Pseudomonas aeruginosa Anthranilate synthase component 2, pyocyanine specific (phnB) [P09786]

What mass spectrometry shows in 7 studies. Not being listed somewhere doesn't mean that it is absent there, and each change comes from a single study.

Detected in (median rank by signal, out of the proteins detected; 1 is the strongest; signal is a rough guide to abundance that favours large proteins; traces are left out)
cultured cells — #1600 of 2800 (5 studies, 1100 to 2700)

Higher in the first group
oxaborole-resistant mutant 5 vs wild type, in Pseudomonas aeruginosa cultured in LB medium to early stationary phase: quantified only in Mutant 5 (n=4)
oxaborole-resistant mutant 7 vs wild type, in Pseudomonas aeruginosa cultured in LB medium to early stationary phase: quantified only in Mutant 7 (n=4)
oxaborole-resistant mutant 10 vs wild type, in Pseudomonas aeruginosa cultured in LB medium to early stationary phase: quantified only in Mutant 10 (n=4)
oxaborole-resistant mutant 11 vs wild type, in Pseudomonas aeruginosa cultured in LB medium to early stationary phase: quantified only in Mutant 11 (n=4)
nutrient-replete growth vs 48 h nitrogen starvation, in Pseudomonas aeruginosa UCBPP-PA14 cells in MOPS minimal medium: quantified only in Nutrient replete (n=4)

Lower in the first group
hydrogen peroxide (2 h) vs untreated 2 h control, in Pseudomonas aeruginosa clinical isolate LESB58 grown in cation-adjusted Mueller-Hinton broth: 11-fold (n=4)
10 µM D3 vs DMSO, in Pseudomonas aeruginosa PAO1 cells: 2.9-fold (n=4)